**PA14_52280, Uncharacterized protein in Pseudomonas aeruginosa**

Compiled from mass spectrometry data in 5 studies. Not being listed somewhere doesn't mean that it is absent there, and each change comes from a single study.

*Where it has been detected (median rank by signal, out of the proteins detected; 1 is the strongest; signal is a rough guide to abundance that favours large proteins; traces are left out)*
* cultured cells — no. 1600 of 2600 (4 studies, 1500 to 2000)

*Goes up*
* Pseudomonas aeruginosa UCBPP-PA14 cells in MOPS minimal medium | nutrient-replete growth vs 48 h nitrogen starvation | 1.5-fold (n=4)
* Pseudomonas aeruginosa PA14 liquid cultures | 3 h vs 1 h of growth | 1.7-fold (n=4)